== Sigma factor regulatory protein (mucB) in Bordetella pertussis ==

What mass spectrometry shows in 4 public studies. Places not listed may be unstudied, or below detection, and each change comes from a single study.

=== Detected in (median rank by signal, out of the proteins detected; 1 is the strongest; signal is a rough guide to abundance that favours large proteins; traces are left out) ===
- cultured cells	no. 760 of 1500 (3 studies, 560 to 1200)

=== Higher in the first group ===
- hfq deletion vs wild type, both in iron-replete medium [Bordetella pertussis Tohama I cultured in Steiner-Scholte medium]: quantified only in hfq mutant iron-replete (n=4)

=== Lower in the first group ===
- iron-depleted vs iron-replete medium, hfq mutant [Bordetella pertussis Tohama I cultured in Steiner-Scholte medium]: quantified only in hfq mutant iron-replete (n=4)